# Mycolicibacterium smegmatis MSMEG_5899 (Virulence factor Mce family protein)

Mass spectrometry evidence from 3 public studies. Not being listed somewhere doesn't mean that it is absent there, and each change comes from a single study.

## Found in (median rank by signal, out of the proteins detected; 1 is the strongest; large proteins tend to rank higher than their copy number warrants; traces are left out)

- cultured cells: no. 1800 of 3600 (1 study)

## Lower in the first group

- Mycolicibacterium smegmatis MC2 155 cultures grown in 7H9 medium; heat shock 45 °C for 3 h vs 37 °C, wild type: 1.7× (n=3)

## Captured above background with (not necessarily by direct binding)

- anti-HA immunoprecipitates from Mycolicibacterium smegmatis mc2155 cultures; HA-Mce4A pull-down vs HA control: 130× (n=2)